Library-matched metabolites in garlic (Allium sativum) bulb

Garlic bulb was extracted and analysed by liquid chromatography with tandem mass spectrometry, and compounds were named by matching fragment spectra to public libraries. Garlic stores sulfur in gamma-glutamyl dipeptides and cysteine sulfoxides, which become the volatile sulfur compounds released when the clove is crushed.

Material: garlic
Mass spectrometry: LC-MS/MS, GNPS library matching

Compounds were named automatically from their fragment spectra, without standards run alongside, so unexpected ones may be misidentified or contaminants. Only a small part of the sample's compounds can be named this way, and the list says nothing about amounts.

Arginine
Glutamyl-S-allylcysteine
Glycerophosphocholine
Histidine
Phenylalanine
Tryptophan
Tyrosine

Glutamyl-S-allylcysteine is one of the gamma-glutamyl peptides characteristic of Allium species and a precursor of alliin. The remaining names are common amino acids and the phospholipid breakdown product glycerophosphocholine.